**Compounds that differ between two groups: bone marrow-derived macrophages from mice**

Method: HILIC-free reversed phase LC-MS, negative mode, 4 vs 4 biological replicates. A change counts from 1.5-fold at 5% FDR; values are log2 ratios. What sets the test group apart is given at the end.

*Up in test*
Itaconic acid: +4.6; Succinic acid: +4.2; Sedoheptulose 1-phosphate: +2.9; Citric acid: +2.4; 2-Oxoglutaric acid: +2.0; Dehydroascorbic acid: +1.8; 2-Phosphoglyceric acid or 3-Phosphoglyceric acid: +1.8; Glutathione disulfide: +1.6; S-Glutathionylcysteine: +1.5; Phosphoenolpyruvic acid: +1.2; Maltose or Sucrose: +1.2; UDP-glucose: +0.9; Hexose phosphate: +0.7.

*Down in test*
Asparagine: -2.1; Phosphoethanolamine: -1.8; Phosphocreatine: -1.6; Taurine: -1.5; CMP-N-acetylneuraminic acid: -1.1; Hypotaurine: -0.9; Inosine: -0.9; N-Glycolylneuraminic acid: -0.8; UDP-N-acetylglucosamine: -0.7; N-Acetylneuraminic acid: -0.6.

The two groups: killed Citrobacter rodentium (4 h) vs untreated. Mouse bone marrow-derived macrophages were given heat-killed Citrobacter rodentium, a Gram-negative mouse gut pathogen. The bacteria had been grown on uniformly 13C-labelled glucose so that their carbon could be traced. Bacteria were spun onto the cells, uningested ones were washed off after 5 minutes, and cells were harvested 4 hours later and compared with untreated macrophages. Activated macrophages divert TCA-cycle cis-aconitate into itaconate through the enzyme ACOD1 (IRG1), and itaconate in turn inhibits succinate dehydrogenase.

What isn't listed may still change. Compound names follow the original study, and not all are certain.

Itaconic acid and succinic acid show the largest increases, and citric and 2-oxoglutaric acid also rise. Together this is the TCA-cycle rewiring typical of inflammatory macrophage activation. Glutathione disulfide and S-glutathionylcysteine also increase, pointing to oxidative stress, and the engulfed bacterial material may contribute some of the measured metabolites.